# Insulin-stimulated phosphoproteome of mouse 3T3-L1 adipocytes exposed to TNF [1-457 of 1831]

Differentiated mouse 3T3-L1 adipocytes were treated with tumour necrosis factor (TNF), an inflammatory cytokine that activates NF-kB signalling and induces insulin resistance in fat cells. The cells were then stimulated with 100 nM insulin for 10 minutes. Phosphopeptides were enriched and compared with insulin-stimulated control adipocytes.

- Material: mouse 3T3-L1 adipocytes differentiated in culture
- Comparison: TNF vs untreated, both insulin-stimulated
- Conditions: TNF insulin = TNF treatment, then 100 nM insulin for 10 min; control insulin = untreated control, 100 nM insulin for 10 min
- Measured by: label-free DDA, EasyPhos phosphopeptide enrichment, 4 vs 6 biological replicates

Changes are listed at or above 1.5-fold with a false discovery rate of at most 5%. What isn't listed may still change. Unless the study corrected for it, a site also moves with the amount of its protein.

Of 16573 phosphorylation sites compared, 963 were higher and 868 lower in “TNF insulin” than in “control insulin”.

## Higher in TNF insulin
- Mki67 S1587 [E9PVX6] | 20-fold
- Cald1 T705 [E9QA15] | 19-fold
- Ripk2 S381 [P58801] | 16-fold
- Slc7a2 S645 [P18581] | 16-fold
- Vcam1 S166 [P29533] | 16-fold
- Gstz1 Y183 [Q9WVL0] | 14-fold
- Trex1 S261 [Q91XB0] | 14-fold
- Hjurp S602 [Q6PG16] | 14-fold
- Synm S1371 [Q70IV5] | 13-fold
- Fosl1 S16 [P48755] | 13-fold
- Npm1 S252 [Q61937] | 13-fold
- Wipf2 T269 [Q6PEV3] | 13-fold
- Sp100 S196 [O35892] | 12-fold
- Fosl1 S193 [P48755] | 12-fold
- Ripk2 S178 [P58801] | 11-fold
- Ankrd55 S474 [Q8BLD6] | 11-fold
- Ranbp1 S14 [P34022] | 10-fold
- Tmem176b S253 [Q9R1Q6] | 9.9-fold
- Nfkb2 T425 [Q9WTK5] | 9.7-fold
- Cdkn1b S106 [P46414] | 9.3-fold
- Fosl2 S19 [P47930] | 9.1-fold
- Pimreg S128 [Q8BFY7] | 9-fold
- Ahnak T719 [E9Q616] | 9-fold
- Nrip1 S357 [Q8CBD1] | 9-fold
- Ifi202 S37 [Q9R002] | 8.8-fold
- Tp53bp1 S1675 [P70399] | 8.7-fold
- Pak1 T230 [O88643] | 8.6-fold
- Nolc1 S646 [E9Q5C9] | 8.6-fold
- Ripk2 S364 [P58801] | 8.4-fold
- Cd44 S742 [P15379] | 8.4-fold
- Phf11 S17 [A6H5X4] | 8.4-fold
- Kpna2 S62 [P52293] | 8.1-fold
- Spp1 S61 and/or S62 [P10923] | 7.9-fold
- Spp1 S290 [P10923] | 7.8-fold
- Tpx2 S486 [A2APB8] | 7.7-fold
- Srrm2 S982 [Q8BTI8] | 7.7-fold
- Cd44 S771 [P15379] | 7.7-fold
- Anln S180 [Q8K298] | 7.4-fold
- Grem2 S56 [O88273] | 7.4-fold
- Spp1 S234 [P10923] | 7.4-fold
- Spp1 S231 [P10923] | 7.2-fold
- Sp100 S319 [O35892] | 7-fold
- Prkag2 T142 [Q91WG5] | 7-fold
- Rbl1 S1031 [Q64701] | 7-fold
- Ripk2 S356 [P58801] | 7-fold
- Spp1 S228 [P10923] | 6.9-fold
- Cd44 S754 [P15379] | 6.9-fold
- Kars1 S588 [Q99MN1] | 6.8-fold
- Dclk1 T317 [Q9JLM8] | 6.7-fold
- Lrrfip1 S501 [Q3UZ39] | 6.5-fold
- Dlgap5 S70 [Q8K4R9] | 6.5-fold
- Pcdh7 S974 [A0A0A6YY83] | 6.4-fold
- Spp1 S289 [P10923] | 6.4-fold
- Marcksl1 S36 [P28667] | 6.4-fold
- Tpx2 S737 [A2APB8] | 6.3-fold
- Spp1 S283 [P10923] | 6.3-fold
- Ripk2 S412 [P58801] | 6.2-fold
- Sec22b S175 [O08547] | 6.2-fold
- Tagln2 S7 [Q9WVA4] | 6.2-fold
- Lig1 S51 [P37913] | 6.2-fold
- Spp1 S288 [P10923] | 6.1-fold
- Ifih1 S291 [Q8R5F7] | 6.1-fold
- Ncapg S1004 [E9PWG6] | 5.8-fold
- Tpm4 S170 [Q6IRU2] | 5.8-fold
- Ripk2 S362 [P58801] | 5.7-fold
- Dlc1 T146 [Q9R0Z9] | 5.7-fold
- Ncapd2 T1319 [Q8K2Z4] | 5.6-fold
- Fosl2 S120 [P47930] | 5.6-fold
- Lrrfip1 S509 [Q3UZ39] | 5.6-fold
- Melk S521 [Q61846] | 5.6-fold
- Cdk1/Cdk2/Cdk3 Y19 [P11440] | 5.4-fold
- Pcdh7 S989 [A0A0A6YY83] | 5.4-fold
- Sp100 S190 [O35892] | 5.4-fold
- Ahnak2 S686 [Q3URZ6] | 5.4-fold
- Cx3cl1 S262 [O35188] | 5.3-fold
- Ifnar2 S403 [O35664] | 5.3-fold
- Layn S286 [Q8C351] | 5.3-fold
- Kars1 S592 [Q99MN1] | 5.3-fold
- Thoc2 T1423 [B1AZI6] | 5.2-fold
- Osmr S781 [O70458] | 5.2-fold
- Enah S354 [Q03173] | 5-fold
- Pcdh7 S1011 [A0A0A6YY83] | 5-fold
- Stmn1 S63 [P54227] | 5-fold
- Fus S333 [P56959] | 5-fold
- Nucks1 T179 [Q80XU3] | 5-fold
- Nfkb2 T439 [Q9WTK5] | 4.9-fold
- Tpm1 S206 [P58771] | 4.9-fold
- Ndrg1 S326 [Q62433] | 4.9-fold
- Fas T211 [P25446] | 4.9-fold
- F11r S285 [O88792] | 4.9-fold
- Filip1l S1080 [Q6P6L0] | 4.8-fold
- Ncaph S83 [Q8C156] | 4.8-fold
- Mcm2 S26 [P97310] | 4.8-fold
- Nde1 S282 [Q9CZA6] | 4.8-fold
- Slk S777 [O54988] | 4.8-fold
- Ifitm3 Y20 [Q9CQW9] | 4.8-fold
- Thrsp T99 [Q62264] | 4.7-fold
- Ifih1 S289 [Q8R5F7] | 4.7-fold
- Map4 T658 [P27546] | 4.7-fold
- Gas7 S108 [Q60780] | 4.7-fold
- Myo18a S101 [Q9JMH9] | 4.7-fold
- Eef1b T87 [O70251] | 4.7-fold
- Tagln2 S163 [Q9WVA4] | 4.5-fold
- Rpl12 S38 [P35979] | 4.3-fold
- Stmn1 S16 [P54227] | 4.3-fold
- Hmga1 T53 [P17095] | 4.3-fold
- Ltbp2 S491 [O08999] | 4.3-fold
- Mcc S856 [E9PWI3] | 4.3-fold
- Junb T252 [P09450] | 4.3-fold
- Plekho2 T233 [Q8K124] | 4.3-fold
- Map4 S876 [P27546] | 4.3-fold
- Sorbs2 S339 [Q3UTJ2] | 4.3-fold
- Nherf1 S2 [P70441] | 4.3-fold
- Stmn1 S38 [P54227] | 4.3-fold
- Map1a S1580 [Q9QYR6] | 4.2-fold
- Sync S314 [Q9EPM5] | 4.2-fold
- Casp7 S18 [P97864] | 4.2-fold
- Sh3kbp1 S537 [Q8R550] | 4.1-fold
- Marcks S27 [P26645] | 4.1-fold
- Hirip3 S152 [Q8BLH7] | 4.1-fold
- Dclk1 S305 [Q9JLM8] | 4.1-fold
- Lmna T19 [P48678] | 4-fold
- Rere S1107 [Q80TZ9] | 4-fold
- Rmdn3 S10 [Q3UJU9] | 4-fold
- Spp1 Y166 [P10923] | 4-fold
- Junb S256 [P09450] | 4-fold
- Micall2 S659 [Q3TN34] | 4-fold
- Rasal2 S1015 [E9PW37] | 3.9-fold
- Lrrfip1 S614 [Q3UZ39] | 3.9-fold
- Synpo S805 [Q8CC35] | 3.9-fold
- Golm1 S213 [Q91XA2] | 3.9-fold
- Kars1 T589 [Q99MN1] | 3.9-fold
- Lmnb1 S392 and/or S394 [P14733] | 3.8-fold
- Trex1 S167 [Q91XB0] | 3.8-fold
- Pcdh7 S1000 [A0A0A6YY83] | 3.8-fold
- Sync S32 [Q9EPM5] | 3.8-fold
- Nherf1 S264 [P70441] | 3.8-fold
- Zfpm2 S434 [Q8CCH7] | 3.8-fold
- Junb S248 [P09450] | 3.8-fold
- Tk1 S13 [P04184] | 3.8-fold
- Synm S1075 [Q70IV5] | 3.8-fold
- Foxo3 S285 [Q9WVH4] | 3.7-fold
- Csf1 S530 [P07141] | 3.7-fold
- Cttnbp2nl S484 [Q99LJ0] | 3.7-fold
- Svil S877 [Q8K4L3] | 3.7-fold
- Lig1 S188 [P37913] | 3.7-fold
- Cdk1/Cdk2/Cdk3 T14 and/or Y15 [P11440] | 3.7-fold
- Casp7 S16 [P97864] | 3.7-fold
- Fbxo5 T288 and/or T289 and/or Y292 [Q7TSG3] | 3.7-fold
- Cdv3 S8 [Q4VAA2] | 3.7-fold
- Nes S1837 [Q6P5H2] | 3.7-fold
- Ccdc86 S283 [Q9JJ89] | 3.7-fold
- Fosl2 S200 [P47930] | 3.6-fold
- Cald1 S764 [E9QA15] | 3.6-fold
- Spindoc S310 [Q05AH6] | 3.6-fold
- Rybp S227 [Q8CCI5] | 3.6-fold
- Nufip2 T221 [Q5F2E7] | 3.6-fold
- Pttg1 S162 [Q9CQJ7] | 3.6-fold
- Micall2 S150 [Q3TN34] | 3.6-fold
- Cdh11 S714 [P55288] | 3.6-fold
- Zfand3 S129 [Q497H0] | 3.6-fold
- Synpo T215 [Q8CC35] | 3.6-fold
- Foxs1 S138 [Q61574] | 3.5-fold
- Rnf213 T2230 [E9Q555] | 3.5-fold
- Med1 S1495 [Q925J9] | 3.5-fold
- Acvrl1 S154 [Q61288] | 3.5-fold
- Slc4a2 T148 [P13808] | 3.5-fold
- Vcan S1322 [Q62059] | 3.5-fold
- Jpt2 S97 [Q6PGH2] | 3.5-fold
- Marcksl1 T148 [P28667] | 3.5-fold
- Ptma S2 [P26350] | 3.5-fold
- Cdyl S211 [Q9WTK2] | 3.5-fold
- Bltp3b S1108 [A2RSJ4] | 3.5-fold
- Micall2 S143 [Q3TN34] | 3.4-fold
- Filip1l S789 [Q6P6L0] | 3.4-fold
- Arhgap31 S765 [A6X8Z5] | 3.4-fold
- Synm S1044 [Q70IV5] | 3.4-fold
- Rrm2 S20 [P11157] | 3.4-fold
- Nckap5l S489 [Q6GQX2] | 3.4-fold
- Synm S1049 [Q70IV5] | 3.4-fold
- Synpo S118 [Q8CC35] | 3.4-fold
- Dclk1 S307 [Q9JLM8] | 3.4-fold
- Filip1l T984 [Q6P6L0] | 3.3-fold
- Mcm2 S21 [P97310] | 3.3-fold
- Ctnnb1 S675 [Q02248] | 3.3-fold
- Layn S299 [Q8C351] | 3.3-fold
- Arhgap31 S1093 [A6X8Z5] | 3.3-fold
- Rsf1 S401 [E9PWW9] | 3.3-fold
- Nasp T463 and/or S466 [Q99MD9] | 3.3-fold
- Cdc42ep2 S101 [Q8JZX9] | 3.3-fold
- Plekho2 S403 [Q8K124] | 3.3-fold
- Peak1 T1141 [Q69Z38] | 3.3-fold
- Ahnak S5393 [E9Q616] | 3.3-fold
- Lima1 S372 [Q9ERG0] | 3.3-fold
- Polr1f S325 [Q78WZ7] | 3.3-fold
- Arhgap31 S1163 [A6X8Z5] | 3.3-fold
- Fas S220 [P25446] | 3.2-fold
- Pcdh7 S1185 [A0A0A6YY83] | 3.2-fold
- Psmb10 S22 [O35955] | 3.2-fold
- Esf1 S156 [Q3V1V3] | 3.2-fold
- Bach1 S448 [P97302] | 3.2-fold
- Rtn4 S768 [Q99P72] | 3.2-fold
- Npm1 S70 [Q61937] | 3.2-fold
- Tgfb1i1 T33 [Q62219] | 3.2-fold
- Clip2 S353 [Q9Z0H8] | 3.2-fold
- Hmga1 S9 [P17095] | 3.2-fold
- Micall2 S766 [Q3TN34] | 3.2-fold
- Hirip3 S234 [Q8BLH7] | 3.2-fold
- Svil Y512 [Q8K4L3] | 3.1-fold
- Arpp19 S104 [P56212] | 3.1-fold
- Abi2 S221 [P62484] | 3.1-fold
- Ubr4 T2712 [A2AN08] | 3.1-fold
- Nopchap1 S177 [Q9CX66] | 3.1-fold
- Sash1 S723 [P59808] | 3-fold
- Cc2d1b S484 [Q8BRN9] | 3-fold
- Nherf1 S273 [P70441] | 3-fold
- Arhgap31 S850 [A6X8Z5] | 3-fold
- Sash1 S500 [P59808] | 3-fold
- Trim47 S393 [Q8C0E3] | 3-fold
- Slc38a4 S49 [Q8R1S9] | 3-fold
- Anln S637 [Q8K298] | 3-fold
- Epb41l3 S601 [Q9WV92] | 3-fold
- Tbx18 S127 and/or T137 [Q9EPZ6] | 3-fold
- Arhgap31 T666 [A6X8Z5] | 3-fold
- Csf1 S531 [P07141] | 3-fold
- Mcm2 S27 [P97310] | 3-fold
- Tnip1 S73 [Q9WUU8] | 2.9-fold
- Phldb2 S413 [Q8K1N2] | 2.9-fold
- Trim47 S591 [Q8C0E3] | 2.9-fold

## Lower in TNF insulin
- Zfand3 S124 [Q497H0] | 24-fold
- Crebbp S2360 [P45481] | 22-fold
- Gsk3a S14 [Q2NL51] | 19-fold
- Prkaa1 S524 [Q5EG47] | 16-fold
- Ikzf5 S312 [Q8BU00] | 14-fold
- Psen2 S22 [Q61144] | 11-fold
- Rnf7 S15 [Q9WTZ1] | 10-fold
- Rfx5 S529 [Q9JL61] | 8.9-fold
- Phka2 S983 [Q8BWJ3] | 8.2-fold
- Cav1 Y14 [P49817] | 8-fold
- Irs1 Y460 [P35569] | 7.7-fold
- Tnk2 Y842 [O54967] | 6.4-fold
- Mcrip1 T23 [Q3UGS4] | 6.4-fold
- Cidea S207 [O70302] | 6.3-fold
- Eif4ebp1 T40 [Q60876] | 6.3-fold
- Hip1 S320 [Q8VD75] | 6.1-fold
- Pi4ka S265 [E9Q3L2] | 6-fold
- Fasn S1720 [P19096] | 5.9-fold
- Dbi Y29 [P31786] | 5.8-fold
- Pgm1 T381 [Q9D0F9] | 5.8-fold
- Anxa2 Y24 [P07356] | 5.7-fold
- Pfkfb1 S33 [P70266] | 5.7-fold
- Pck1 S19 [Q9Z2V4] | 5.4-fold
- Nos3 S632 [P70313] | 5.4-fold
- Srrm1 S723 [Q52KI8] | 5.4-fold
- Nrip1 S543 [Q8CBD1] | 5.3-fold
- Peak1 Y632 [Q69Z38] | 5.2-fold
- Srpk2 S490 [O54781] | 5.1-fold
- Cdk13 S440 [Q69ZA1] | 5-fold
- Cdk13 S438 [Q69ZA1] | 4.9-fold
- Tns1 T570 [E9Q0S6] | 4.9-fold
- Acad11 Y323 [Q80XL6] | 4.9-fold
- Hnrnpd S80 [Q60668] | 4.7-fold
- Dtx2 Y214 [Q8R3P2] | 4.6-fold
- Sos1 S1213 [Q62245] | 4.6-fold
- Trim28 S596 [Q62318] | 4.5-fold
- Irs1 Y935 [P35569] | 4.5-fold
- Lyst S2564 [P97412] | 4.4-fold
- Gys1 Y675 [Q9Z1E4] | 4.4-fold
- Atg9a S14 [Q68FE2] | 4.4-fold
- Trarg1 S63 [Q8C838] | 4.3-fold
- Gbf1 S1783 [Q6DFZ1] | 4.3-fold
- Prkaa1 S360 [Q5EG47] | 4.3-fold
- Znf652 S57 [Q5DU09] | 4.2-fold
- Pde3b S273 [Q61409] | 4.2-fold
- Adrb3 S250 [P25962] | 4.1-fold
- Cdk12 S422 [Q14AX6] | 4.1-fold
- Wdr33 S1211 [Q8K4P0] | 4.1-fold
- Pde3b S274 [Q61409] | 4.1-fold
- Ndrg2 S353 [Q9QYG0] | 4.1-fold
- Akap12 S270 [Q9WTQ5] | 4.1-fold
- Ivns1abp S336 [Q920Q8] | 4.1-fold
- Ttyh2 Y494 [Q3TH73] | 4-fold
- Gpam S435 [Q61586] | 3.9-fold
- Ebf3 S466 and/or S468 [O08791] | 3.9-fold
- Pbrm1 S16 [Q8BSQ9] | 3.9-fold
- Sos1 T1208 [Q62245] | 3.9-fold
- Nfia T378 [Q02780] | 3.8-fold
- Jade3 S570 [Q6IE82] | 3.8-fold
- Alkbh5 S384 [Q3TSG4] | 3.8-fold
- Zc3h4 S1114 [Q6ZPZ3] | 3.8-fold
- Zc3hc1 S408 [Q80YV2] | 3.8-fold
- Akap12 T272 [Q9WTQ5] | 3.7-fold
- Cert1 S377 [Q9EQG9] | 3.7-fold
- Mapk1 T179 [P63085] | 3.7-fold
- Oxsr1 S359 [Q6P9R2] | 3.7-fold
- Rab3gap1 S536 [Q80UJ7] | 3.7-fold
- Znf638 S381 [Q61464] | 3.7-fold
- Plekhm1 S433 [Q7TSI1] | 3.6-fold
- Mideas S710 [E9Q2I4] | 3.6-fold
- Sec31a S351 [Q3UPL0] | 3.6-fold
- Fam114a2 S124 [Q8VE88] | 3.6-fold
- Grb10 S103 [Q60760] | 3.6-fold
- Epb41l2 Y606 [O70318] | 3.5-fold
- Adipor2 T14 [Q8BQS5] | 3.5-fold
- Nfia S396 [Q02780] | 3.5-fold
- Osbpl5 S67 [Q9ER64] | 3.5-fold
- Dmxl1 S922 [Q6PNC0] | 3.5-fold
- Irs2 Y671 [P81122] | 3.5-fold
- Rpl17 S142 [Q9CPR4] | 3.5-fold
- Srrm1 Y623 [Q52KI8] | 3.5-fold
- Depdc5 S496 [P61460] | 3.5-fold
- Pkm Y148 [P52480] | 3.5-fold
- Mapk6 S189 [Q61532] | 3.4-fold
- Fam13a S397 [Q8BGI4] | 3.4-fold
- Gsk3a S41 [Q2NL51] | 3.3-fold
- Irs2 T311 [P81122] | 3.3-fold
- Sipa1l2 T196 [Q80TE4] | 3.3-fold
- Rai1 T1329 [Q61818] | 3.3-fold
- Adrb3 S247 [P25962] | 3.3-fold
- Ppp2r5b S16 [Q6PD28] | 3.3-fold
- Asap1 S9 [Q9QWY8] | 3.3-fold
- Nos3 S46 [P70313] | 3.3-fold
- Fhod1 T499 [Q6P9Q4] | 3.3-fold
- Pfkfb3 S496 [A7UAK5] | 3.3-fold
- Srrm1 S645 and/or S647 [Q52KI8] | 3.2-fold
- Nos3 S1176 [P70313] | 3.2-fold
- Nfia T395 [Q02780] | 3.2-fold
- Srrm1 S550 [Q52KI8] | 3.1-fold
- Adrb3 S383 [P25962] | 3.1-fold
- Slc25a46 S61 [Q9CQS4] | 3.1-fold
- Srrm2 S829 [Q8BTI8] | 3.1-fold
- Mib1 T815 [Q80SY4] | 3.1-fold
- Higd1a S8 [Q9JLR9] | 3.1-fold
- Tns1 S1547 [E9Q0S6] | 3.1-fold
- Tns1 S604 [E9Q0S6] | 3.1-fold
- Ppp2r5a S38 [Q6PD03] | 3.1-fold
- Ppp2r5b S20 [Q6PD28] | 3.1-fold
- Rb1cc1 S652 [Q9ESK9] | 3.1-fold
- Myo9a S1585 [Q8C170] | 3-fold
- Tns1 S1075 [E9Q0S6] | 3-fold
- Jade3 S566 [Q6IE82] | 3-fold
- Tcf7l1 T164 [Q9Z1J1] | 3-fold
- Shc1 Y423 [P98083] | 3-fold
- Tbc1d4 S598 [Q8BYJ6] | 3-fold
- Nfia T370 [Q02780] | 2.9-fold
- Tns2 Y483 [Q8CGB6] | 2.9-fold
- Rps6ka4 S343 [Q9Z2B9] | 2.9-fold
- Tbc1d4 S764 [Q8BYJ6] | 2.9-fold
- Ptcd3 T667 [Q14C51] | 2.9-fold
- Lmtk2 S781 [Q3TYD6] | 2.9-fold
- Irs1 Y608 [P35569] | 2.9-fold
- Lrig1 S957 [P70193] | 2.9-fold
- Ubxn1 T192 [Q922Y1] | 2.9-fold
- FAM120A Y392 [Q6A0A9] | 2.9-fold
- Tbc1d4 S673 [Q8BYJ6] | 2.9-fold
- Cpsf7 S211 [Q8BTV2] | 2.9-fold
- Cpsf7 S212 [Q8BTV2] | 2.9-fold
- Ivns1abp S338 [Q920Q8] | 2.9-fold
- Mast3 S159 [Q3U214] | 2.9-fold
- Gys1 Y636 [Q9Z1E4] | 2.9-fold
- Tbc1d4 S276 [Q8BYJ6] | 2.8-fold
- Mpp7 S490 [Q8BVD5] | 2.8-fold
- Camsap2 S1291 [Q8C1B1] | 2.8-fold
- Ptbp1 S67 [P17225] | 2.8-fold
- Top2b T1506 [Q64511] | 2.8-fold
- Srrm1 S626 [Q52KI8] | 2.8-fold
- Srrm1 S624 [Q52KI8] | 2.8-fold
- Ston1 S189 [Q8CDJ8] | 2.8-fold
- Raf1 S29 [Q99N57] | 2.8-fold
- Arhgap24 S412 [Q8C4V1] | 2.8-fold
- Fhl3 T229 [Q9R059] | 2.7-fold
- Ssbp3 S352 [Q9D032] | 2.7-fold
- Wasl Y253 [Q91YD9] | 2.7-fold
- Cpsf7 S205 [Q8BTV2] | 2.7-fold
- Kif1b S1054 [Q60575] | 2.7-fold
- Mrc2 Y1451 [Q64449] | 2.7-fold
- Adnp S408 [Q9Z103] | 2.7-fold
- Fam114a2 S119 [Q8VE88] | 2.7-fold
- Tns1 T166 [E9Q0S6] | 2.7-fold
- Lpin1 S328 [Q91ZP3] | 2.7-fold
- Bud13 S248 [Q8R149] | 2.7-fold
- Dagla S954 [Q6WQJ1] | 2.7-fold
- Hycc1 S465 [Q6P9N1] | 2.7-fold
- Adrb3 S243 [P25962] | 2.7-fold
- Mid1ip1 T66 [Q9CQ20] | 2.7-fold
- Wiz S1016 [O88286] | 2.7-fold
- Srrm1 S810 and/or S822 [Q52KI8] | 2.6-fold
- Fasn T976 [P19096] | 2.6-fold
- Dennd1b S516 [Q3U1T9] | 2.6-fold
- Pbrm1 S948 [Q8BSQ9] | 2.6-fold
- Pde3b S512 [Q61409] | 2.6-fold
- Atp1a2 Y9 [Q6PIE5] | 2.6-fold
- Hycc2 T306 [Q8C729] | 2.6-fold
- Cnbp S49 [P53996] | 2.6-fold
- Phf2 T739 [Q9WTU0] | 2.6-fold
- Eif4ebp1 T69 [Q60876] | 2.6-fold
- Trarg1 S80 [Q8C838] | 2.6-fold
- Mapk1 Y185 [P63085] | 2.6-fold
- Ddx39a/Ddx39b S37 [Q8VDW0] | 2.6-fold
- Sox5 S414 [P35710] | 2.5-fold
- Dennd1a S592 [Q8K382] | 2.5-fold
- Gpat3 S432 [Q8C0N2] | 2.5-fold
- Dock11 S1266 [A2AF47] | 2.5-fold
- Mknk2 S220 [Q8CDB0] | 2.5-fold
- Cycs Y98 [P62897] | 2.5-fold
- Mef2a T480 [Q60929] | 2.5-fold
- Srrm1 S816 [Q52KI8] | 2.5-fold
- Fasn S2201 [P19096] | 2.5-fold
- Tppp S34 [Q7TQD2] | 2.5-fold
- Ccdc125 S56 [Q5U465] | 2.5-fold
- Ccne1 S379 [Q61457] | 2.5-fold
- Srrm1 S714 [Q52KI8] | 2.5-fold
- Acss2 S30 [Q9QXG4] | 2.5-fold
- Zfyve16 S927 [Q80U44] | 2.5-fold
- Plin1 S174 [Q8CGN5] | 2.5-fold
- Rangap1 S413 [P46061] | 2.5-fold
- Ppp1r3d S25 [A2AJW4] | 2.5-fold
- Srrm2 S433 [Q8BTI8] | 2.5-fold
- Lrig1 S1067 [P70193] | 2.5-fold
- Raf1 S642 [Q99N57] | 2.5-fold
- Mreg S213 [Q6NVG5] | 2.5-fold
- Bckdk S33 [O55028] | 2.5-fold
- Cavin1 Y310 [O54724] | 2.5-fold
- Deptor S267 [Q570Y9] | 2.5-fold
- Znf106 S470 [O88466] | 2.5-fold
- Aldoa Y5 [P05064] | 2.5-fold
- Usp10 S368 [P52479] | 2.5-fold
- Map3k20 S645 [Q9ESL4] | 2.4-fold
- Itgb1bp1 S11 [O35671] | 2.4-fold
- Tasor S653 [Q69ZR9] | 2.4-fold
- R3hdm1 S187 [E9Q9Q2] | 2.4-fold
- Exoc4 T238 [O35382] | 2.4-fold
- Bet1 S48 [O35623] | 2.4-fold
- Srrm1 S616 [Q52KI8] | 2.4-fold
- Srrm1 S561 and/or S563 [Q52KI8] | 2.4-fold
- Fam13a S287 [Q8BGI4] | 2.4-fold
- Mapk3 Y205 [Q63844] | 2.4-fold
- Tbc1d2 T187 [B1AVH7] | 2.4-fold
- Tbc1d4 S607 [Q8BYJ6] | 2.4-fold
- Tns1 S1118 [E9Q0S6] | 2.4-fold
- Ehbp1 T673 [Q69ZW3] | 2.4-fold
- Stx4 Y251 [P70452] | 2.4-fold
- Abcd2 S58 [Q61285] | 2.4-fold
- Eepd1 S110 [Q3TGW2] | 2.4-fold
- Trarg1 S70 [Q8C838] | 2.4-fold
- Col1a1 S1236 [P11087] | 2.4-fold
- Srrm2 S1647 [Q8BTI8] | 2.4-fold
- Map3k2 T341 [Q61083] | 2.4-fold
- Snta1 S195 [Q61234] | 2.4-fold
- Usp6nl S582 and/or S584 [Q80XC3] | 2.4-fold
- Phka2 S735 [Q8BWJ3] | 2.4-fold
- Srrm1 T600 and/or S602 [Q52KI8] | 2.4-fold
- Gys1 S641 [Q9Z1E4] | 2.4-fold
- Arhgap29 S1149 [Q8CGF1] | 2.4-fold
- Tmem245 S12 [B1AZA5] | 2.4-fold
- Tmem245 S16 [B1AZA5] | 2.4-fold
- Rgl3 S577 [Q3UYI5] | 2.4-fold

Sites on inflammatory and NF-kB-driven proteins are higher, including Vcam1 S166, Nfkb2 T425 and three Ripk2 sites; proliferation-associated proteins such as Ki-67 and Hjurp also appear. Sites on adipocyte metabolic proteins such as Cidea S207, Pck1 S19 and Fasn S1720 are lower, which may partly reflect reduced adipocyte protein expression under TNF. Irs1 Y460 is also lower.